Title: Sus scrofa ACTL6A Actin like 6A

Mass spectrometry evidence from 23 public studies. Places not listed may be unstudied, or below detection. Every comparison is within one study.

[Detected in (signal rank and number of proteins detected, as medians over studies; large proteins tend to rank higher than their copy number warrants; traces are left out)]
peripheral blood mononuclear cells: no. 340 of 2800 (1 study)
endometrium: no. 1100 of 5100 (1 study)
fermented sausage (Sus scrofa with Lactococcus lactis): no. 740 of 1900 (1 study)
pancreatic ductal organoids: no. 1600 of 8300 (1 study)
lung: no. 1200 of 4200 (2 studies)
cecum: no. 1200 of 3500 (1 study)
pancreas: no. 1600 of 6500 (2 studies, 1200 to 2000)
airway leukocytes: no. 1000 of 2400 (1 study)
granulosa cells: no. 1300 of 3700 (2 studies, 1100 to 1400)
pituitary gland: no. 1700 of 6400 (1 study)
lung: no. 1500 of 4600 (1 study)
right ventricle: no. 1700 of 5000 (1 study)
left atrium: no. 1800 of 5200 (1 study)
glomerulus: no. 910 of 1400 (1 study)
right atrium: no. 1800 of 5200 (1 study)
left ventricle: no. 1800 of 5000 (1 study)
longissimus dorsi muscle: no. 1800 of 5100 (1 study)
jejunum: no. 1600 of 3500 (1 study)
liver: no. 2100 of 5600 (1 study)
IPEC-J2 cells (Sus scrofa with Salmonella enterica): no. 1300 of 2100 (1 study)
proximal colon: no. 1700 of 3500 (1 study)
kidney: no. 1700 of 3300 (1 study)
distal colon: no. 1600 of 3200 (1 study)
lung lower lobe: no. 1700 of 3200 (1 study)
IPEC-J2 cells: no. 1400 of 2000 (1 study)
ileum: no. 1800 of 3300 (1 study)
heart left ventricle: no. 1900 of 3500 (1 study)
lung upper lobe: no. 1700 of 2900 (1 study)
skeletal muscle: no. 1900 of 3000 (1 study)
duodenum: no. 2300 of 3500 (1 study)
anterior pituitary cells: no. 3200 of 6400 (1 study)

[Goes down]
longissimus dorsi muscle of large-body Lijiang pigs | 6 months vs 0 months old, large-body Lijiang pigs | 2.5-fold (n=3)
longissimus dorsi muscle of small-body Lijiang pigs | 6 months vs 0 months old, small-body Lijiang pigs | 2.1-fold (n=3)